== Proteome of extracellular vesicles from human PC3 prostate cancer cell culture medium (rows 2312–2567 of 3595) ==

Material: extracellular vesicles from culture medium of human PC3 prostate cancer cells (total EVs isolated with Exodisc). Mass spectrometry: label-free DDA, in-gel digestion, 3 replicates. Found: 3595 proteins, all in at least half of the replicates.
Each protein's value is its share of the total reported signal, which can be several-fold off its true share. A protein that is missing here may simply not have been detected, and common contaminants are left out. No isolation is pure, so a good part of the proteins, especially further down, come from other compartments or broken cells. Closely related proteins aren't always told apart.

2312. DUS2 (tRNA-dihydrouridine(20) synthase [NAD(P)+]-like) [Q9NX74]: 20 ppm, usual location: cytoplasm and endoplasmic reticulum
2313. CLINT1 (Clathrin interactor 1) [Q14677]: 20 ppm, usual location: cytoplasm and perinuclear region
2314. VAC14 (Protein VAC14 homolog) [Q08AM6]: 20 ppm, seen in 2 of 3, usual location: endosome membrane and microsome membrane
2315. ATP6V1E1 (V-type proton ATPase subunit E 1) [P36543]: 20 ppm, usual location: apical cell membrane and cytoplasmic vesicle
2316. G3BP1 (Ras GTPase-activating protein-binding protein 1) [Q13283]: 20 ppm, usual location: cytoplasm and cytosol
2317. HAL (Histidine ammonia-lyase) [P42357]: 20 ppm
2318. REEP5 (Receptor expression-enhancing protein 5) [Q00765]: 20 ppm, usual location: endoplasmic reticulum and sarcoplasmic reticulum membrane
2319. SRSF2 (Serine/arginine-rich splicing factor 2) [Q01130]: 20 ppm, seen in 2 of 3, usual location: nucleus and nucleoplasm
2320. SETD3 (Actin-histidine N-methyltransferase) [Q86TU7]: 20 ppm, usual location: cytoplasm and nucleus
2321. RIC8A (Chaperone Ric-8A) [Q9NPQ8]: 20 ppm, seen in 2 of 3, usual location: cytoplasm and cell cortex
2322. GM2A (Ganglioside GM2 activator) [P17900]: 20 ppm, usual location: lysosome
2323. MBNL1 (Muscleblind-like protein 1) [Q9NR56]: 20 ppm, usual location: nucleus and cytoplasm
2324. TOP3B (DNA topoisomerase 3-beta-1) [O95985]: 20 ppm
2325. UTP15 (U3 small nucleolar RNA-associated protein 15 homolog) [Q8TED0]: 20 ppm, usual location: nucleus and nucleolus
2326. AKT2 (RAC-beta serine/threonine-protein kinase) [P31751]: 20 ppm, usual location: cytoplasm and nucleus
2327. FNTA (Protein farnesyltransferase/geranylgeranyltransferase type-1 subunit alpha) [P49354]: 20 ppm
2328. AGTRAP (Type-1 angiotensin II receptor-associated protein) [Q6RW13]: 20 ppm, usual location: endoplasmic reticulum and Golgi
2329. LLGL1 (Lethal(2) giant larvae protein homolog 1) [Q15334]: 20 ppm, usual location: early endosome membrane and Golgi
2330. TTC19 (Tetratricopeptide repeat protein 19, mitochondrial) [Q6DKK2]: 20 ppm, usual location: mitochondrion
2331. RPL7L1 (Ribosomal protein uL30-like) [Q6DKI1]: 20 ppm
2332. LAMP1 (Lysosome-associated membrane glycoprotein 1) [P11279]: 20 ppm, usual location: lysosome and endosome membrane
2333. CCS (Copper chaperone for superoxide dismutase) [O14618]: 20 ppm, usual location: cytoplasm
2334. FKBP8 (Peptidyl-prolyl cis-trans isomerase FKBP8) [Q14318]: 20 ppm, usual location: mitochondrion
2335. CLCC1 (Chloride channel CLIC-like protein 1) [Q96S66]: 20 ppm, usual location: endoplasmic reticulum
2336. CARD19 (Caspase recruitment domain-containing protein 19) [Q96LW7]: 20 ppm, usual location: nucleus and endoplasmic reticulum
2337. PI4KA (Phosphatidylinositol 4-kinase alpha) [P42356]: 20 ppm, seen in 2 of 3, usual location: cytoplasm and cell membrane
2338. RBM15 (RNA-binding protein 15) [Q96T37]: 20 ppm, usual location: nucleus and nucleoplasm
2339. SDE2 (Splicing regulator SDE2) [Q6IQ49]: 20 ppm, seen in 2 of 3, usual location: nucleus and cytoplasm
2340. RAB32 (Ras-related protein Rab-32) [Q13637]: 20 ppm, seen in 2 of 3, usual location: mitochondrion and cytoplasmic vesicle
2341. NUMB (Protein numb homolog) [P49757]: 20 ppm, seen in 2 of 3, usual location: cell membrane and endosome membrane
2342. PSMG1 (Proteasome assembly chaperone 1) [O95456]: 19 ppm, usual location: cytoplasm and endoplasmic reticulum
2343. SSR1 (Translocon-associated protein subunit alpha) [P43307]: 19 ppm, usual location: endoplasmic reticulum
2344. PWP2 (Periodic tryptophan protein 2 homolog) [Q15269]: 19 ppm, usual location: nucleus and nucleolus
2345. IKBIP (Inhibitor of nuclear factor kappa-B kinase-interacting protein) [Q70UQ0]: 19 ppm, usual location: endoplasmic reticulum
2346. SON (Protein SON) [P18583]: 19 ppm, usual location: nucleus
2347. EBP (3-beta-hydroxysteroid-Delta(8),Delta(7)-isomerase) [Q15125]: 19 ppm, usual location: endoplasmic reticulum and nucleus
2348. PREB (Guanine nucleotide-exchange factor SEC12) [Q9HCU5]: 19 ppm, seen in 2 of 3, usual location: endoplasmic reticulum and nucleus
2349. ACP1 (Low molecular weight phosphotyrosine protein phosphatase) [P24666]: 19 ppm, seen in 2 of 3, usual location: cytoplasm
2350. EVA1B (Protein eva-1 homolog B) [Q9NVM1]: 19 ppm, usual location: membrane
2351. TXNRD2 (Thioredoxin reductase 2, mitochondrial) [Q9NNW7]: 19 ppm, usual location: mitochondrion
2352. HARS2 (Histidine--tRNA ligase, mitochondrial) [P49590]: 19 ppm, usual location: mitochondrion
2353. ADI1 (Acireductone dioxygenase) [Q9BV57]: 19 ppm, usual location: cytoplasm and nucleus
2354. FMR1 (Fragile X messenger ribonucleoprotein 1) [Q06787]: 19 ppm, usual location: cytoplasm and cytoplasmic ribonucleoprotein granule
2355. PTRH2 (Peptidyl-tRNA hydrolase 2, mitochondrial) [Q9Y3E5]: 19 ppm, usual location: mitochondrion
2356. ASMTL (Probable bifunctional dTTP/UTP pyrophosphatase/methyltransferase protein) [O95671]: 19 ppm
2357. DDX20 (Probable ATP-dependent RNA helicase DDX20) [Q9UHI6]: 19 ppm, usual location: cytoplasm and nucleus
2358. ARAF (Serine/threonine-protein kinase A-Raf) [P10398]: 19 ppm
2359. NQO2 (Ribosyldihydronicotinamide dehydrogenase [quinone]) [P16083]: 19 ppm, seen in 2 of 3, usual location: cytoplasm
2360. MPST (3-mercaptopyruvate sulfurtransferase) [P25325]: 19 ppm, seen in 2 of 3, usual location: cytoplasm and mitochondrion
2361. SNRPA1 (U2 small nuclear ribonucleoprotein A') [P09661]: 19 ppm, usual location: nucleus
2362. TTI1 (TELO2-interacting protein 1 homolog) [O43156]: 19 ppm, usual location: cytoplasm
2363. DNAJC3 (DnaJ homolog subfamily C member 3) [Q13217]: 19 ppm, usual location: endoplasmic reticulum
2364. GSTM2 (Glutathione S-transferase Mu 2) [P28161]: 19 ppm, usual location: cytoplasm
2365. MTA1 (Metastasis-associated protein MTA1) [Q13330]: 19 ppm, usual location: nucleus and cytoplasm
2366. MTCL2 (Microtubule cross-linking factor 2) [O94964]: 19 ppm, usual location: cytoplasm and cytoskeleton
2367. ITGA5 (Integrin alpha-5) [P08648]: 19 ppm, usual location: cell membrane and cell junction
2368. PRKRA (Interferon-inducible double-stranded RNA-dependent protein kinase activator A) [O75569]: 19 ppm, usual location: cytoplasm and perinuclear region
2369. BAG2 (BAG family molecular chaperone regulator 2) [O95816]: 19 ppm, seen in 2 of 3
2370. NLN (Neurolysin, mitochondrial) [Q9BYT8]: 19 ppm, usual location: mitochondrion and cytoplasm
2371. METAP1 (Methionine aminopeptidase 1) [P53582]: 19 ppm, usual location: cytoplasm
2372. TUBB4A (Tubulin beta-4A chain) [P04350]: 19 ppm, seen in 2 of 3, usual location: cytoplasm and cytoskeleton
2373. PEDS1 (Plasmanylethanolamine desaturase 1) [A5PLL7]: 19 ppm, seen in 2 of 3, usual location: endoplasmic reticulum
2374. CDC123 (Translation initiation factor eIF2 assembly protein) [O75794]: 19 ppm, seen in 2 of 3, usual location: cytoplasm
2375. PUS7 (Pseudouridylate synthase 7 homolog) [Q96PZ0]: 19 ppm, usual location: nucleus
2376. F9 (Coagulation factor IX) [P00740]: 19 ppm, seen in 2 of 3, usual location: secreted
2377. ARVCF (Splicing regulator ARVCF) [O00192]: 19 ppm, usual location: cell junction and adherens junction
2378. AKAP1 (A-kinase anchor protein 1, mitochondrial) [Q92667]: 19 ppm, usual location: mitochondrion
2379. PAF1 (RNA polymerase II-associated factor 1 homolog) [Q8N7H5]: 19 ppm, usual location: nucleus
2380. SRSF9 (Serine/arginine-rich splicing factor 9) [Q13242]: 19 ppm, seen in 2 of 3, usual location: nucleus
2381. PBRM1 (Protein polybromo-1) [Q86U86]: 19 ppm, usual location: nucleus
2382. ATP6V0A1 (V-type proton ATPase 116 kDa subunit a 1) [Q93050]: 19 ppm, usual location: cytoplasmic vesicle and clathrin-coated vesicle membrane
2383. TMEM126A (Transmembrane protein 126A) [Q9H061]: 19 ppm, usual location: mitochondrion
2384. HNRNPH3 (Heterogeneous nuclear ribonucleoprotein H3) [P31942]: 18 ppm, usual location: nucleus
2385. RRP9 (U3 small nucleolar RNA-interacting protein 2) [O43818]: 18 ppm, usual location: nucleus and nucleolus
2386. NUCB1 (Nucleobindin-1) [Q02818]: 18 ppm, usual location: Golgi and cytoplasm
2387. PEX3 (Peroxisomal biogenesis factor 3) [P56589]: 18 ppm, usual location: peroxisome
2388. MAP2K2 (Dual specificity mitogen-activated protein kinase kinase 2) [P36507]: 18 ppm, usual location: cytoplasm and membrane
2389. SUB1 (Activated RNA polymerase II transcriptional coactivator p15) [P53999]: 18 ppm, usual location: nucleus
2390. RBM28 (RNA-binding protein 28) [Q9NW13]: 18 ppm, usual location: nucleus and nucleolus
2391. GRB10 (Growth factor receptor-bound protein 10) [Q13322]: 18 ppm, usual location: cytoplasm
2392. DIABLO (Diablo IAP-binding mitochondrial protein) [Q9NR28]: 18 ppm, usual location: mitochondrion and cytoplasm
2393. SMARCC2 (SWI/SNF complex subunit SMARCC2) [Q8TAQ2]: 18 ppm, usual location: nucleus
2394. FBLN2 (Fibulin-2) [P98095]: 18 ppm, usual location: secreted and extracellular space
2395. CLCN3 (H(+)/Cl(-) exchange transporter 3) [P51790]: 18 ppm, usual location: early endosome membrane and late endosome membrane
2396. YTHDC2 (3'-5' RNA helicase YTHDC2) [Q9H6S0]: 18 ppm, usual location: cytoplasm and perinuclear region
2397. CLEC11A (C-type lectin domain family 11 member A) [Q9Y240]: 18 ppm, usual location: cytoplasm and secreted
2398. PRKCD (Protein kinase C delta type) [Q05655]: 18 ppm, usual location: cytoplasm and perinuclear region
2399. LPCAT3 (Lysophospholipid acyltransferase 5) [Q6P1A2]: 18 ppm, usual location: endoplasmic reticulum
2400. WDR13 (WD repeat-containing protein 13) [Q9H1Z4]: 18 ppm, seen in 2 of 3, usual location: nucleus
2401. WDR82 (WD repeat-containing protein 82) [Q6UXN9]: 18 ppm, usual location: nucleus and chromosome
2402. TNPO2 (Transportin-2) [O14787]: 18 ppm, usual location: cytoplasm and nucleus
2403. SAR1B (Small COPII coat GTPase SAR1B) [Q9Y6B6]: 18 ppm, seen in 2 of 3, usual location: endoplasmic reticulum and Golgi
2404. TUBB2B (Tubulin beta-2B chain) [Q9BVA1]: 18 ppm, usual location: cytoplasm and cytoskeleton
2405. GTF2F2 (General transcription factor IIF subunit 2) [P13984]: 18 ppm, usual location: nucleus
2406. ADAM17 (Disintegrin and metalloproteinase domain-containing protein 17) [P78536]: 18 ppm, seen in 2 of 3, usual location: cell membrane
2407. LACTB (Serine beta-lactamase-like protein LACTB, mitochondrial) [P83111]: 18 ppm, usual location: mitochondrion
2408. MIA2 (Melanoma inhibitory activity protein 2) [Q96PC5]: 18 ppm, usual location: endoplasmic reticulum
2409. UBE4A (Ubiquitin conjugation factor E4 A) [Q14139]: 18 ppm, usual location: cytoplasm
2410. STON2 (Stonin-2) [Q8WXE9]: 18 ppm, seen in 2 of 3, usual location: cytoplasm and membrane
2411. GOLGA1 (Golgin subfamily A member 1) [Q92805]: 18 ppm, seen in 2 of 3, usual location: Golgi and cytoplasmic vesicle
2412. CYP51A1 (Lanosterol 14-alpha demethylase) [Q16850]: 18 ppm, usual location: endoplasmic reticulum and microsome membrane
2413. FN3KRP (Ketosamine-3-kinase) [Q9HA64]: 18 ppm
2414. SCRN1 (Secernin-1) [Q12765]: 18 ppm, usual location: cytoplasm
2415. PSMB10 (Proteasome subunit beta type-10) [P40306]: 18 ppm, usual location: cytoplasm and nucleus
2416. EXOSC8 (Exosome complex component RRP43) [Q96B26]: 18 ppm, seen in 2 of 3, usual location: cytoplasm and nucleus
2417. GPX1 (Glutathione peroxidase 1) [P07203]: 18 ppm, usual location: cytoplasm and mitochondrion
2418. MKI67 (Proliferation marker protein Ki-67) [P46013]: 17 ppm, usual location: chromosome and nucleus
2419. ALG13 (UDP-N-acetylglucosamine transferase subunit ALG13) [Q9NP73]: 17 ppm, usual location: endoplasmic reticulum
2420. ADGRG6 (Adhesion G-protein coupled receptor G6) [Q86SQ4]: 17 ppm, usual location: cell membrane
2421. GALM (Galactose mutarotase) [Q96C23]: 17 ppm, usual location: cytoplasm
2422. ZNFX1 (NFX1-type zinc finger-containing protein 1) [Q9P2E3]: 17 ppm, seen in 2 of 3, usual location: mitochondrion and cytoplasm
2423. MTPAP (Poly(A) RNA polymerase, mitochondrial) [Q9NVV4]: 17 ppm, seen in 2 of 3, usual location: cytoplasm and mitochondrion
2424. EMD (Emerin) [P50402]: 17 ppm, usual location: nucleus
2425. STXBP3 (Syntaxin-binding protein 3) [O00186]: 17 ppm, usual location: cytoplasm and cytosol
2426. IGFALS (Insulin-like growth factor-binding protein complex acid labile subunit) [P35858]: 17 ppm, usual location: secreted and extracellular space
2427. ISOC2 (Isochorismatase domain-containing protein 2) [Q96AB3]: 17 ppm, usual location: cytoplasm and nucleus
2428. AASS (Alpha-aminoadipic semialdehyde synthase, mitochondrial) [Q9UDR5]: 17 ppm, usual location: mitochondrion
2429. UBXN6 (UBX domain-containing protein 6) [Q9BZV1]: 17 ppm, usual location: cytoplasm and cytosol
2430. LPCAT4 (Lysophospholipid acyltransferase LPCAT4) [Q643R3]: 17 ppm, usual location: endoplasmic reticulum
2431. AKT1 (RAC-alpha serine/threonine-protein kinase) [P31749]: 17 ppm, usual location: cytoplasm and nucleus
2432. SNX5 (Sorting nexin-5) [Q9Y5X3]: 17 ppm, usual location: endosome and early endosome
2433. SUPT6H (Transcription elongation factor SPT6) [Q7KZ85]: 17 ppm, usual location: nucleus
2434. OXA1L (Mitochondrial inner membrane protein OXA1L) [Q15070]: 17 ppm, usual location: mitochondrion
2435. CST3 (Cystatin-C) [P01034]: 17 ppm, usual location: secreted
2436. VTA1 (Vacuolar protein sorting-associated protein VTA1 homolog) [Q9NP79]: 17 ppm, seen in 2 of 3, usual location: cytoplasm and endosome membrane
2437. SDF2L1 (Stromal cell-derived factor 2-like protein 1) [Q9HCN8]: 17 ppm, seen in 2 of 3, usual location: endoplasmic reticulum
2438. GTF3C1 (General transcription factor 3C polypeptide 1) [Q12789]: 17 ppm, usual location: nucleus
2439. PRRC2A (Protein PRRC2A) [P48634]: 17 ppm, usual location: cytoplasm and nucleus
2440. CTSC (Dipeptidyl peptidase 1) [P53634]: 17 ppm, seen in 2 of 3, usual location: lysosome
2441. DNAJC16 (DnaJ homolog subfamily C member 16) [Q9Y2G8]: 17 ppm, usual location: endoplasmic reticulum
2442. PCYT1A (Choline-phosphate cytidylyltransferase A) [P49585]: 17 ppm, usual location: cytoplasm and cytosol
2443. WFS1 (Wolframin) [O76024]: 17 ppm, usual location: endoplasmic reticulum and cytoplasmic vesicle
2444. CPSF1 (Cleavage and polyadenylation specificity factor subunit 1) [Q10570]: 17 ppm, usual location: nucleus and nucleoplasm
2445. RPRD1B (Regulation of nuclear pre-mRNA domain-containing protein 1B) [Q9NQG5]: 17 ppm, usual location: nucleus
2446. CBR4 (3-oxoacyl-[acyl-carrier-protein] reductase) [Q8N4T8]: 17 ppm, seen in 2 of 3, usual location: mitochondrion
2447. TDRKH (Tudor and KH domain-containing protein) [Q9Y2W6]: 17 ppm, usual location: cytoplasm and mitochondrion
2448. ENPP1 (Ectonucleotide pyrophosphatase/phosphodiesterase family member 1) [P22413]: 17 ppm, usual location: cell membrane and basolateral cell membrane
2449. MOV10 (Helicase MOV-10) [Q9HCE1]: 17 ppm, usual location: cytoplasm and p-body
2450. ABCB7 (Iron-sulfur clusters transporter ABCB7, mitochondrial) [O75027]: 17 ppm, usual location: mitochondrion
2451. TRMT112 (Multifunctional methyltransferase subunit TRM112-like protein) [Q9UI30]: 17 ppm, usual location: nucleus and nucleoplasm
2452. ADAM15 (Disintegrin and metalloproteinase domain-containing protein 15) [Q13444]: 17 ppm, usual location: endomembrane system and cell junction
2453. STUB1 (E3 ubiquitin-protein ligase CHIP) [Q9UNE7]: 17 ppm, usual location: cytoplasm and nucleus
2454. RPS10 (Small ribosomal subunit protein eS10) [P46783]: 17 ppm, usual location: cytoplasm and nucleus
2455. WDR75 (WD repeat-containing protein 75) [Q8IWA0]: 17 ppm, usual location: nucleus and nucleolus
2456. TBCB (Tubulin-folding cofactor B) [Q99426]: 16 ppm, seen in 2 of 3, usual location: cytoplasm and cytoskeleton
2457. NEMF (Ribosome quality control complex subunit NEMF) [O60524]: 16 ppm, usual location: cytoplasm and cytosol
2458. AHCTF1 (Protein ELYS) [Q8WYP5]: 16 ppm, usual location: cytoplasm and nucleus
2459. DNAJC2 (DnaJ homolog subfamily C member 2) [Q99543]: 16 ppm, usual location: nucleus and cytoplasm
2460. CRK (Adapter molecule crk) [P46108]: 16 ppm, usual location: cytoplasm and cell membrane
2461. FNDC3B (Fibronectin type III domain-containing protein 3B) [Q53EP0]: 16 ppm, usual location: membrane
2462. ARFGEF1 (Brefeldin A-inhibited guanine nucleotide-exchange protein 1) [Q9Y6D6]: 16 ppm, usual location: cytoplasm and perinuclear region
2463. PLSCR1 (Phospholipid scramblase 1) [O15162]: 16 ppm, usual location: cell membrane and nucleus
2464. STK26 (Serine/threonine-protein kinase 26) [Q9P289]: 16 ppm, usual location: cytoplasm and Golgi
2465. CRKL (Crk-like protein) [P46109]: 16 ppm, seen in 2 of 3
2466. DDX54 (ATP-dependent RNA helicase DDX54) [Q8TDD1]: 16 ppm, usual location: nucleus and nucleolus
2467. CHAF1A (Chromatin assembly factor 1 subunit A) [Q13111]: 16 ppm, usual location: nucleus
2468. SUPV3L1 (ATP-dependent RNA helicase SUPV3L1, mitochondrial) [Q8IYB8]: 16 ppm, usual location: nucleus and mitochondrion
2469. CTPS2 (CTP synthase 2) [Q9NRF8]: 16 ppm
2470. SEPTIN10 (Septin-10) [Q9P0V9]: 16 ppm, seen in 2 of 3, usual location: cytoplasm and cytoskeleton
2471. ABCD3 (ATP-binding cassette sub-family D member 3) [P28288]: 16 ppm, usual location: peroxisome
2472. DIP2C (Disco-interacting protein 2 homolog C) [Q9Y2E4]: 16 ppm
2473. OCIAD1 (OCIA domain-containing protein 1) [Q9NX40]: 16 ppm, usual location: endosome
2474. PPME1 (Protein phosphatase methylesterase 1) [Q9Y570]: 16 ppm
2475. THNSL1 (Threonine synthase-like 1) [Q8IYQ7]: 16 ppm
2476. EXOSC3 (Exosome complex component RRP40) [Q9NQT5]: 16 ppm, usual location: cytoplasm and nucleus
2477. RCN1 (Reticulocalbin-1) [Q15293]: 16 ppm, usual location: endoplasmic reticulum
2478. M6PR (Cation-dependent mannose-6-phosphate receptor) [P20645]: 16 ppm, seen in 2 of 3, usual location: lysosome
2479. TYK2 (Non-receptor tyrosine-protein kinase TYK2) [P29597]: 16 ppm
2480. EDF1 (Endothelial differentiation-related factor 1) [O60869]: 16 ppm, usual location: cytoplasm and nucleus
2481. CRTAP (Cartilage-associated protein) [O75718]: 16 ppm, usual location: secreted and extracellular space
2482. LEO1 (RNA polymerase-associated protein LEO1) [Q8WVC0]: 16 ppm, usual location: nucleus
2483. CHMP6 (Charged multivesicular body protein 6) [Q96FZ7]: 16 ppm, seen in 2 of 3, usual location: endomembrane system and endosome membrane
2484. FBXO22 (F-box only protein 22) [Q8NEZ5]: 16 ppm, seen in 2 of 3, usual location: cytoplasm and nucleus
2485. VPS52 (Vacuolar protein sorting-associated protein 52 homolog) [Q8N1B4]: 16 ppm, usual location: Golgi and endosome membrane
2486. P3H1 (Prolyl 3-hydroxylase 1) [Q32P28]: 16 ppm, usual location: endoplasmic reticulum and secreted
2487. WDR18 (WD repeat-containing protein 18) [Q9BV38]: 16 ppm, usual location: nucleus and nucleolus
2488. USP24 (Ubiquitin carboxyl-terminal hydrolase 24) [Q9UPU5]: 16 ppm
2489. EIF3J (Eukaryotic translation initiation factor 3 subunit J) [O75822]: 16 ppm, seen in 2 of 3, usual location: cytoplasm
2490. SNX9 (Sorting nexin-9) [Q9Y5X1]: 16 ppm, usual location: cytoplasmic vesicle membrane and cell membrane
2491. USP48 (Ubiquitin carboxyl-terminal hydrolase 48) [Q86UV5]: 16 ppm, usual location: cytoplasm and nucleus
2492. GSTT1 (Glutathione S-transferase theta-1) [P30711]: 16 ppm, seen in 2 of 3, usual location: cytoplasm
2493. BDH1 (D-beta-hydroxybutyrate dehydrogenase, mitochondrial) [Q02338]: 16 ppm, seen in 2 of 3, usual location: mitochondrion
2494. DHRS1 (Dehydrogenase/reductase SDR family member 1) [Q96LJ7]: 16 ppm, usual location: endoplasmic reticulum
2495. H2AC21 (Histone H2A type 2-B) [Q8IUE6]: 16 ppm, seen in 2 of 3, usual location: nucleus and chromosome
2496. GNPTG (N-acetylglucosamine-1-phosphotransferase subunit gamma) [Q9UJJ9]: 16 ppm, usual location: secreted and Golgi
2497. PLPP3 (Phospholipid phosphatase 3) [O14495]: 16 ppm, usual location: cell membrane and basolateral cell membrane
2498. FEN1 (Flap endonuclease 1) [P39748]: 16 ppm, usual location: nucleus and nucleolus
2499. ATP1A3 (Sodium/potassium-transporting ATPase subunit alpha-3) [P13637]: 16 ppm, seen in 2 of 3, usual location: cell membrane
2500. SREK1 (Splicing regulatory glutamine/lysine-rich protein 1) [Q8WXA9]: 16 ppm, usual location: nucleus
2501. OSBPL1A (Oxysterol-binding protein-related protein 1) [Q9BXW6]: 16 ppm, usual location: late endosome
2502. NVL (Nuclear valosin-containing protein-like) [O15381]: 16 ppm, usual location: nucleus and nucleoplasm
2503. PFKFB2 (6-phosphofructo-2-kinase/fructose-2,6-bisphosphatase 2) [O60825]: 16 ppm
2504. ATXN2 (Ataxin-2) [Q99700]: 15 ppm, usual location: cytoplasm
2505. NOMO1 (BOS complex subunit NOMO1) [Q15155]: 15 ppm, seen in 2 of 3, usual location: endoplasmic reticulum
2506. OXR1 (Oxidation resistance protein 1) [Q8N573]: 15 ppm, usual location: mitochondrion
2507. STX3 (Syntaxin-3) [Q13277]: 15 ppm, usual location: apical cell membrane and nucleus
2508. PPIP5K2 (Inositol hexakisphosphate and diphosphoinositol-pentakisphosphate kinase 2) [O43314]: 15 ppm, usual location: cytoplasm and cytosol
2509. RRS1 (Ribosome biogenesis regulatory protein homolog) [Q15050]: 15 ppm, usual location: nucleus and nucleolus
2510. ASH2L (Set1/Ash2 histone methyltransferase complex subunit ASH2) [Q9UBL3]: 15 ppm, usual location: nucleus
2511. PPP1CB (Serine/threonine-protein phosphatase PP1-beta catalytic subunit) [P62140]: 15 ppm, seen in 2 of 3, usual location: cytoplasm and nucleus
2512. MRPS2 (Small ribosomal subunit protein uS2m) [Q9Y399]: 15 ppm, usual location: mitochondrion
2513. SLC39A14 (Metal cation symporter ZIP14) [Q15043]: 15 ppm, seen in 2 of 3, usual location: cell membrane and apical cell membrane
2514. THADA (tRNA (32-2'-O)-methyltransferase regulator THADA) [Q6YHU6]: 15 ppm
2515. ZNF207 (BUB3-interacting and GLEBS motif-containing protein ZNF207) [O43670]: 15 ppm, seen in 2 of 3, usual location: nucleus and chromosome
2516. PRSS23 (Serine protease 23) [O95084]: 15 ppm, usual location: secreted
2517. PIGG (GPI ethanolamine phosphate transferase 2, catalytic subunit) [Q5H8A4]: 15 ppm, seen in 2 of 3, usual location: endoplasmic reticulum
2518. NDRG1 (Protein NDRG1) [Q92597]: 15 ppm, usual location: cytoplasm and cytosol
2519. MRPL1 (Large ribosomal subunit protein uL1m) [Q9BYD6]: 15 ppm, usual location: mitochondrion
2520. ALDH1B1 (Aldehyde dehydrogenase X, mitochondrial) [P30837]: 15 ppm, usual location: mitochondrion
2521. CBS (Cystathionine beta-synthase) [P35520]: 15 ppm, usual location: cytoplasm and nucleus
2522. POP1 (Ribonucleases P/MRP protein subunit POP1) [Q99575]: 15 ppm, usual location: nucleus and nucleolus
2523. BCS1L (Mitochondrial chaperone BCS1) [Q9Y276]: 15 ppm, usual location: mitochondrion
2524. CAP2 (Adenylyl cyclase-associated protein 2) [P40123]: 15 ppm, seen in 2 of 3, usual location: cell membrane
2525. CCDC51 (Mitochondrial potassium channel) [Q96ER9]: 15 ppm, usual location: mitochondrion
2526. TOMM40 (Mitochondrial import receptor subunit TOM40 homolog) [O96008]: 15 ppm, seen in 2 of 3, usual location: mitochondrion
2527. NUP62 (Nuclear pore glycoprotein p62) [P37198]: 15 ppm, usual location: nucleus and nuclear pore complex
2528. INTS3 (Integrator complex subunit 3) [Q68E01]: 15 ppm, usual location: nucleus and cytoplasm
2529. PSMD5 (26S proteasome non-ATPase regulatory subunit 5) [Q16401]: 15 ppm
2530. MED23 (Mediator of RNA polymerase II transcription subunit 23) [Q9ULK4]: 15 ppm, usual location: nucleus
2531. GTF2H4 (General transcription factor IIH subunit 4) [Q92759]: 15 ppm, usual location: nucleus
2532. TMEM41A (Transmembrane protein 41A) [Q96HV5]: 15 ppm, usual location: membrane
2533. ARRB1 (Beta-arrestin-1) [P49407]: 15 ppm, usual location: cytoplasm and nucleus
2534. PRKCI (Protein kinase C iota type) [P41743]: 15 ppm, usual location: cytoplasm and membrane
2535. GSK3B (Glycogen synthase kinase-3 beta) [P49841]: 15 ppm, usual location: cytoplasm and nucleus
2536. CNOT9 (CCR4-NOT transcription complex subunit 9) [Q92600]: 15 ppm, usual location: nucleus and cytoplasm
2537. SEC11C (Signal peptidase complex catalytic subunit SEC11C) [Q9BY50]: 15 ppm, usual location: endoplasmic reticulum
2538. NLGN2 (Neuroligin-2) [Q8NFZ4]: 15 ppm, seen in 2 of 3, usual location: cell membrane and postsynaptic cell membrane
2539. TTC13 (Tetratricopeptide repeat protein 13) [Q8NBP0]: 15 ppm
2540. PAFAH1B3 (Platelet-activating factor acetylhydrolase IB subunit alpha1) [Q15102]: 15 ppm, usual location: cytoplasm
2541. TMF1 (TATA element modulatory factor) [P82094]: 15 ppm, usual location: cytoplasm and nucleus
2542. EIF2B3 (Translation initiation factor eIF2B subunit gamma) [Q9NR50]: 15 ppm, seen in 2 of 3, usual location: cytoplasm and cytosol
2543. NPTN (Neuroplastin) [Q9Y639]: 15 ppm, usual location: cell membrane and postsynaptic density
2544. MELTF (Melanotransferrin) [P08582]: 15 ppm, usual location: cell membrane
2545. SULF2 (Extracellular sulfatase Sulf-2) [Q8IWU5]: 15 ppm, usual location: endoplasmic reticulum and Golgi
2546. CC2D1A (Coiled-coil and C2 domain-containing protein 1A) [Q6P1N0]: 14 ppm, usual location: cytoplasm and nucleus
2547. GNE (Bifunctional UDP-N-acetylglucosamine 2-epimerase/N-acetylmannosamine kinase) [Q9Y223]: 14 ppm, seen in 2 of 3, usual location: cytoplasm and cytosol
2548. ACY1 (Aminoacylase-1) [Q03154]: 14 ppm, usual location: cytoplasm
2549. DNAJC8 (DnaJ homolog subfamily C member 8) [O75937]: 14 ppm, usual location: nucleus
2550. PPP1R8 (Nuclear inhibitor of protein phosphatase 1) [Q12972]: 14 ppm, usual location: nucleus and cytoplasm
2551. TSPAN9 (Tetraspanin-9) [O75954]: 14 ppm, usual location: membrane
2552. PTAR1 (Protein prenyltransferase alpha subunit repeat-containing protein 1) [Q7Z6K3]: 14 ppm
2553. RAB13 (Ras-related protein Rab-13) [P51153]: 14 ppm, seen in 2 of 3, usual location: cell membrane and cytoplasmic vesicle membrane
2554. CDK11B (Cyclin-dependent kinase 11B) [P21127]: 14 ppm, usual location: cytoplasm and nucleus
2555. NAA10 (N-alpha-acetyltransferase 10) [P41227]: 14 ppm, seen in 2 of 3, usual location: cytoplasm and nucleus
2556. ACAA1 (3-ketoacyl-CoA thiolase, peroxisomal) [P09110]: 14 ppm, usual location: peroxisome
2557. SMPD4 (Sphingomyelin phosphodiesterase 4) [Q9NXE4]: 14 ppm, usual location: endoplasmic reticulum and Golgi
2558. PKN1 (Serine/threonine-protein kinase N1) [Q16512]: 14 ppm, usual location: cytoplasm and nucleus
2559. NUDT2 (Bis(5'-nucleosyl)-tetraphosphatase [asymmetrical]) [P50583]: 14 ppm
2560. PRORP (Mitochondrial ribonuclease P catalytic subunit) [O15091]: 14 ppm, usual location: mitochondrion
2561. EARS2 (Nondiscriminating glutamyl-tRNA synthetase EARS2, mitochondrial) [Q5JPH6]: 14 ppm, seen in 2 of 3, usual location: mitochondrion
2562. PPP1R12A (Protein phosphatase 1 regulatory subunit 12A) [O14974]: 14 ppm, usual location: cytoplasm and cytoskeleton
2563. LUC7L2 (Putative RNA-binding protein Luc7-like 2) [Q9Y383]: 14 ppm, seen in 2 of 3, usual location: nucleus and nucleoplasm
2564. PRKCA (Protein kinase C alpha type) [P17252]: 14 ppm, usual location: cytoplasm and cell membrane
2565. SGTA (Small glutamine-rich tetratricopeptide repeat-containing protein alpha) [O43765]: 14 ppm, usual location: cytoplasm and nucleus
2566. CMTR1 (Cap-specific mRNA (nucleoside-2'-O-)-methyltransferase 1) [Q8N1G2]: 14 ppm, usual location: nucleus
2567. VPS28 (Vacuolar protein sorting-associated protein 28 homolog) [Q9UK41]: 14 ppm, usual location: cell membrane and late endosome membrane